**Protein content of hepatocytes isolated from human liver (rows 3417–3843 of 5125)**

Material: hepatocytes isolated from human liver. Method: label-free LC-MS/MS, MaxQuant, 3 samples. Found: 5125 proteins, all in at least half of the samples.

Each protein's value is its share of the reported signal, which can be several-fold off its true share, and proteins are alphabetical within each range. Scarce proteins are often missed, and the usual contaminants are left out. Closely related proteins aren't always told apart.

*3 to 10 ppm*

| gene name | accession |
| --- | --- |
| A0A087WT57 | A0A087WT57 |
| A0A0B4J2E5 | A0A0B4J2E5 |
| ABCG5 | Q9H222 |
| ABCG8 | Q9H221 |
| ABRAXAS2 | Q15018 |
| ACOT4 | Q8N9L9 |
| ACP6 | Q9NPH0 |
| ACTR1B | P42025 |
| AGAP3 | Q96P47 |
| AGO2 | Q9UKV8 |
| AGTRAP | Q6RW13 |
| AIF1 | P55008 |
| AKAP10 | O43572 |
| AKAP8L | Q9ULX6 |
| AKT1 | P31749 |
| ALPL | P05186 |
| ALS2 | Q96Q42 |
| ANAPC1 | Q9H1A4 |
| ANG | P03950 |
| ANP32E | Q9BTT0 |
| AP3S1 | Q92572 |
| ARFGAP1 | Q8N6T3 |
| ARHGEF7 | Q14155 |
| ARSB | P15848 |
| ASCC2 | Q9H1I8 |
| ATG7 | O95352 |
| ATL1 | Q8WXF7 |
| ATP2A1 | O14983 |
| ATP2B2 | Q01814 |
| ATP6AP1 | Q15904 |
| ATP6V1F | Q16864 |
| ATRN | O75882 |
| BACC1 | Q8IXM2 |
| BAX | Q07812 |
| BCAS3 | Q9H6U6 |
| BCL2L11 | O43521 |
| BCLAF3 | A2AJT9 |
| BIRC6 | Q9NR09 |
| BORCS6 | Q96GS4 |
| BRAF | P15056 |
| BSCL2 | Q96G97 |
| C11orf98 | E9PRG8 |
| C6orf120 | Q7Z4R8 |
| C6orf47 | O95873 |
| CA5A | P35218 |
| CACFD1 | Q9UGQ2 |
| CASKIN2 | Q8WXE0 |
| CCDC25 | Q86WR0 |
| CCDC87 | Q9NVE4 |
| CCS | O14618 |
| CD82 | P27701 |
| CDC73 | Q6P1J9 |
| CDHR5 | Q9HBB8 |
| CDK17 | Q00537 |
| CFAP20 | Q9Y6A4 |
| CHCHD1 | Q96BP2 |
| CHMP2B | Q9UQN3 |
| CHPF | Q8IZ52 |
| CIAO2A | Q9H5X1 |
| CLASP2 | O75122 |
| CLNS1A | P54105 |
| CNST | Q6PJW8 |
| CNTLN | Q9NXG0 |
| COG3 | Q96JB2 |
| COG6 | Q9Y2V7 |
| CSTF3 | Q12996 |
| CTBS | Q01459 |
| CUL2 | Q13617 |
| CUX1 | P39880 |
| DCAF5 | Q96JK2 |
| DCUN1D1 | Q96GG9 |
| DDX24 | Q9GZR7 |
| DENND10/DENND10P1 | Q8TCE6 |
| DENND3 | A2RUS2 |
| DGAT2 | Q96PD7 |
| DHDDS | Q86SQ9 |
| DHX38 | Q92620 |
| DIP2B | Q9P265 |
| DIS3 | Q9Y2L1 |
| DNAJC19 | Q96DA6 |
| DSE | Q9UL01 |
| DTNB | O60941 |
| DUSP3 | P51452 |
| DYNC2H1 | Q8NCM8 |
| EBNA1BP2 | Q99848 |
| EFL1 | Q7Z2Z2 |
| ELOA | Q14241 |
| EMC6 | Q9BV81 |
| EMC7 | Q9NPA0 |
| EMC8 | O43402 |
| ENSA | O43768 |
| ENY2 | Q9NPA8 |
| EPM2AIP1 | Q7L775 |
| EPS15L1 | Q9UBC2 |
| ERI3 | O43414 |
| ETNPPL | Q8TBG4 |
| EXOSC2 | Q13868 |
| EXOSC9 | Q06265 |
| F8A1 | P23610 |
| FAM20A | Q96MK3 |
| FAM20B | O75063 |
| FAM210B | Q96KR6 |
| FAM91A1 | Q658Y4 |
| FARP2 | O94887 |
| FBXL8 | Q96CD0 |
| FBXO6 | Q9NRD1 |
| FHIP2A | Q5W0V3 |
| FPGS | Q05932 |
| FRRS1 | Q6ZNA5 |
| FRY | Q5TBA9 |
| FUCA2 | Q9BTY2 |
| FURIN | P09958 |
| FYTTD1 | Q96QD9 |
| GASK1B | Q6UWH4 |
| GATB | O75879 |
| GCH1 | P30793 |
| GCLM | P48507 |
| GET4 | Q7L5D6 |
| GFM2 | Q969S9 |
| GID8 | Q9NWU2 |
| GIT2 | Q14161 |
| GLYR1 | Q49A26 |
| GMFB | P60983 |
| GNAO1 | P09471 |
| GNG10 | P50151 |
| GNG7 | O60262 |
| GNL1 | P36915 |
| GOLM1 | Q8NBJ4 |
| GOPC | Q9HD26 |
| GPLD1 | P80108 |
| GPR107 | Q5VW38 |
| GRIPAP1 | Q4V328 |
| GRN | P28799 |
| GTF3C1 | Q12789 |
| GTPBP3 | Q969Y2 |
| H7C417 | H7C417 |
| HERPUD1 | Q15011 |
| HIGD2A | Q9BW72 |
| HIP1 | O00291 |
| HMGN1 | P05114 |
| HOOK3 | Q86VS8 |
| HS2ST1 | Q7LGA3 |
| HSBP1 | O75506 |
| HSPBP1 | Q9NZL4 |
| HYI | Q5T013 |
| ICMT | O60725 |
| IDUA | P35475 |
| IFIT1 | P09914 |
| IFIT3 | O14879 |
| IMPA1 | P29218 |
| INTS5 | Q6P9B9 |
| INTS6 | Q9UL03 |
| ISCA1 | Q9BUE6 |
| KBTBD11 | O94819 |
| KIAA0825 | Q8IV33 |
| KRI1 | Q8N9T8 |
| KRR1 | Q13601 |
| LAMB2 | P55268 |
| LAMTOR4 | Q0VGL1 |
| LARP4B | Q92615 |
| LAS1L | Q9Y4W2 |
| LNPEP | Q9UIQ6 |
| LPCAT2 | Q7L5N7 |
| LSG1 | Q9H089 |
| LSM2 | Q9Y333 |
| LYAR | Q9NX58 |
| LYRM2 | Q9NU23 |
| LYRM7 | Q5U5X0 |
| MACROH2A2 | Q9P0M6 |
| MAD1L1 | Q9Y6D9 |
| MAGI1 | Q96QZ7 |
| MAGIX | Q9H6Y5 |
| MAK16 | Q9BXY0 |
| MAN1A2 | O60476 |
| MAN2A2 | P49641 |
| MANEA | Q5SRI9 |
| MAP3K20 | Q9NYL2 |
| MARCHF6 | O60337 |
| MCL1 | Q07820 |
| METTL15 | A6NJ78 |
| METTL17 | Q9H7H0 |
| MFSD1 | Q9H3U5 |
| MFSD3 | Q96ES6 |
| MICAL3 | Q7RTP6 |
| MIEN1 | Q9BRT3 |
| MISP3 | Q96FF7 |
| MKRN2 | Q9H000 |
| MRI1 | Q9BV20 |
| MRM2 | Q9UI43 |
| MRPL16 | Q9NX20 |
| MRPL27 | Q9P0M9 |
| MRPL41 | Q8IXM3 |
| MRPL45 | Q9BRJ2 |
| MRPS18A | Q9NVS2 |
| MTIF3 | Q9H2K0 |
| MTSS1 | O43312 |
| MYH2 | Q9UKX2 |
| NAA50 | Q9GZZ1 |
| NCALD | P61601 |
| NCOA2 | Q15596 |
| NDUFAF6 | Q330K2 |
| NEK7 | Q8TDX7 |
| NFXL1 | Q6ZNB6 |
| NGEF | Q8N5V2 |
| NIPBL | Q6KC79 |
| NOC4L | Q9BVI4 |
| NOL3 | O60936 |
| NOL9 | Q5SY16 |
| NOP14 | P78316 |
| NOSIP | Q9Y314 |
| NPC1 | O15118 |
| NPEPL1 | Q8NDH3 |
| NRAS | P01111 |
| NRBF2 | Q96F24 |
| NUBP2 | Q9Y5Y2 |
| NUDCD2 | Q8WVJ2 |
| NUDT12 | Q9BQG2 |
| NUDT7 | P0C024 |
| NUFIP2 | Q7Z417 |
| NUP58 | Q9BVL2 |
| NVL | O15381 |
| OAS2 | P29728 |
| OSBPL11 | Q9BXB4 |
| OSBPL9 | Q96SU4 |
| OTULIN | Q96BN8 |
| OVCA2 | Q8WZ82 |
| PAF1 | Q8N7H5 |
| PAFAH1B2 | P68402 |
| PALS2 | Q9NZW5 |
| PARN | O95453 |
| PATJ | Q8NI35 |
| PBDC1 | Q9BVG4 |
| PCBD2 | Q9H0N5 |
| PDK1 | Q15118 |
| PDZD8 | Q8NEN9 |
| PEAK1 | Q9H792 |
| PET100 | P0DJ07 |
| PEX10 | O60683 |
| PFDN6 | O15212 |
| PFN2 | P35080 |
| PHACTR4 | Q8IZ21 |
| PHF3 | Q92576 |
| PID1 | Q7Z2X4 |
| PIK3R1 | P27986 |
| PLCD1 | P51178 |
| PLEKHG3 | A1L390 |
| PLP2 | Q04941 |
| PLS1 | Q14651 |
| PNPLA8 | Q9NP80 |
| POLR2E | P19388 |
| POLR2G | P62487 |
| POLR3B | Q9NW08 |
| POP1 | Q99575 |
| PPAN | Q9NQ55 |
| PPFIA1 | Q13136 |
| PPIG | Q13427 |
| PPIL1 | Q9Y3C6 |
| PPM1G | O15355 |
| PPP2R5E | Q16537 |
| PPP5C | P53041 |
| PRKCB | P05771 |
| PRP4K | Q13523 |
| PRTN3 | P24158 |
| PSMB10 | P40306 |
| PSMF1 | Q92530 |
| PTP4A1/PTP4A2 | Q93096 |
| PTPA | Q15257 |
| PTPN23 | Q9H3S7 |
| PTTG1IP | P53801 |
| PUM3 | Q15397 |
| PYCR2 | Q96C36 |
| RAB9A/RAB9B | P51151 |
| RABIF | P47224 |
| RAE1 | P78406 |
| RANBP3 | Q9H6Z4 |
| RANBP6 | O60518 |
| RAP1GDS1 | P52306 |
| RARS2 | Q5T160 |
| REPIN1 | Q9BWE0 |
| REPS1 | Q96D71 |
| REXO2 | Q9Y3B8 |
| RFC3 | P40938 |
| RGPD3/RGPD4 | A6NKT7 |
| RILP | Q96NA2 |
| RING1 | Q06587 |
| RIOX1 | Q9H6W3 |
| RNF121 | Q9H920 |
| RNF20 | Q5VTR2 |
| RNF214 | Q8ND24 |
| RNF40 | O75150 |
| RNF5 | Q99942 |
| ROCK1 | Q13464 |
| RP2 | O75695 |
| RPF1 | Q9H9Y2 |
| RPP30 | P78346 |
| RTN4IP1 | Q8WWV3 |
| SDF2 | Q99470 |
| SERPINA5 | P05154 |
| SERPINA6 | P08185 |
| SERPINA7 | P05543 |
| SH2D4A | Q9H788 |
| SIDT2 | Q8NBJ9 |
| SIN3A | Q96ST3 |
| SLAIN2 | Q9P270 |
| SLC17A5 | Q9NRA2 |
| SLC20A2 | Q08357 |
| SLC23A1 | Q9UHI7 |
| SLC23A2 | Q9UGH3 |
| SLC25A40 | Q8TBP6 |
| SLC2A10 | O95528 |
| SLC41A3 | Q96GZ6 |
| SLC4A4 | Q9Y6R1 |
| SLC5A6 | Q9Y289 |
| SLC6A1 | P30531 |
| SMIM1 | B2RUZ4 |
| SMIM7 | Q9BQ49 |
| SNX4 | O95219 |
| SNX6 | Q9UNH7 |
| SNX8 | Q9Y5X2 |
| SRD5A2 | P31213 |
| SRM | P19623 |
| SRSF4 | Q08170 |
| ST3GAL1 | Q11201 |
| STAM2 | O75886 |
| STARD5 | Q9NSY2 |
| STAT5A | P42229 |
| STK11IP | Q8N1F8 |
| STK39 | Q9UEW8 |
| STUB1 | Q9UNE7 |
| STXBP2 | Q15833 |
| SUMF1 | Q8NBK3 |
| SUN1 | O94901 |
| SUPT4H1 | P63272 |
| SYAP1 | Q96A49 |
| SYBU | Q9NX95 |
| SYNE3 | Q6ZMZ3 |
| SZT2 | Q5T011 |
| TAF6L | Q9Y6J9 |
| TAOK3 | Q9H2K8 |
| TCAIM | Q8N3R3 |
| TDRKH | Q9Y2W6 |
| TEFM | Q96QE5 |
| TERF2 | Q15554 |
| TFIP11 | Q9UBB9 |
| THG1L | Q9NWX6 |
| THOC2 | Q8NI27 |
| THUMPD1 | Q9NXG2 |
| THUMPD3 | Q9BV44 |
| TIAL1 | Q01085 |
| TIMM22 | Q9Y584 |
| TLCD1 | Q96CP7 |
| TM6SF2 | Q9BZW4 |
| TMEM230 | Q96A57 |
| TMEM238 | C9JI98 |
| TMEM259 | Q4ZIN3 |
| TMEM38B | Q9NVV0 |
| TMEM41A | Q96HV5 |
| TMEM50B | P56557 |
| TMEM87A | Q8NBN3 |
| TMX3 | Q96JJ7 |
| TNRC6A | Q8NDV7 |
| TPST1 | O60507 |
| TRADD | Q15628 |
| TRIM26 | Q12899 |
| TRIOBP | Q9H2D6 |
| TRIP4 | Q15650 |
| TRMT1L | Q7Z2T5 |
| TRMT2A | Q8IZ69 |
| TRMU | O75648 |
| TRNT1 | Q96Q11 |
| TRRAP | F2Z2U4 |
| TSPAN6 | O43657 |
| TTC19 | Q6DKK2 |
| TUBB2A | Q13885 |
| TYSND1 | Q2T9J0 |
| UBA6 | A0AVT1 |
| UBE2K | P61086 |
| UBE2V2 | Q15819 |
| UBE3C | Q15386 |
| UBL5 | Q9BZL1 |
| UBQLN4 | Q9NRR5 |
| UBR2 | Q8IWV8 |
| UBXN1 | Q04323 |
| UBXN6 | Q9BZV1 |
| UNC13B | O14795 |
| UNC93A | Q86WB7 |
| USP15 | Q9Y4E8 |
| USP30 | Q70CQ3 |
| USP39 | Q53GS9 |
| UTP14A | Q9BVJ6 |
| VPS13D | Q5THJ4 |
| VPS16 | Q9H269 |
| VPS18 | Q9P253 |
| VPS26C | O14972 |
| VPS33A | Q96AX1 |
| VPS52 | Q8N1B4 |
| VSNL1 | P62760 |
| VTA1 | Q9NP79 |
| WAPL | Q7Z5K2 |
| WASHC2A | Q641Q2 |
| WBP2 | Q969T9 |
| WDR11 | Q9BZH6 |
| WDR13 | Q9H1Z4 |
| WDR3 | Q9UNX4 |
| WDR37 | Q9Y2I8 |
| WDR5 | P61964 |
| WDR59 | Q6PJI9 |
| WDR82 | Q6UXN9 |
| WNK1 | Q9H4A3 |
| WWP1 | Q9H0M0 |
| XPOT | O43592 |
| XRN1 | Q8IZH2 |
| ZFP91 | Q96JP5 |
| ZFYVE1 | Q9HBF4 |
| ZNRD2 | O60232 |
| ZZEF1 | O43149 |

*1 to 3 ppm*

| gene | accession |
| --- | --- |
| AASDHPPT | Q9NRN7 |
| AR | P10275 |
| CDK11B | P21127 |
| CRIP2 | P52943 |
| FBXW11/BTRC | Q9UKB1 |
| LRSAM1 | Q6UWE0 |
| NYNRIN | Q9P2P1 |
| PALS1 | Q8N3R9 |
| RBMXL1 | Q96E39 |
| SPRYD7 | Q5W111 |
| STX16 | O14662 |